Title: NCU08931, thioredoxin-dependent peroxiredoxin in Neurospora crassa

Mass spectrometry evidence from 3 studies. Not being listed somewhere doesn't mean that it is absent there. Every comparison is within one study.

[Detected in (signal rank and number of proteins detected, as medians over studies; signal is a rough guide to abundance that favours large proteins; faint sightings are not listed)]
  mycelium — #940 of 3600 (1 study)
  conidia — #1100 of 3600 (1 study)
  cultured cells — #1000 of 3200 (2 studies, 910 to 1200)